## Tesl1, Testin, Mus musculus

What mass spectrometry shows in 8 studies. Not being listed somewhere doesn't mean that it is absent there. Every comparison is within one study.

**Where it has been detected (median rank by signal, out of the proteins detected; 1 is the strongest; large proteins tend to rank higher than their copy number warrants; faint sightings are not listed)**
  glomerulus: no. 2800 of 6300 (1 study)
  femur: no. 3100 of 6200 (1 study)
  forearm bone: no. 3300 of 6400 (1 study)
  CD8+ T cells: no. 3600 of 7700 (1 study)
  pelvis: no. 3300 of 6100 (1 study)
  pancreas: no. 4400 of 7900 (1 study)
  Th2 cells: no. 4800 of 7200 (1 study)
  glomeruli: no. 5900 of 9700 (1 study)

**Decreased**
  CYLD-deficient vs wild-type, day 4 of reprogramming, in mouse embryonic fibroblasts and early iPSC colonies during reprogramming with Yamanaka factors: 1.7-fold (n=3)
  4 weeks vs 1 week of age, in kidney of C57BL/6J mice: 1.6-fold (n=10)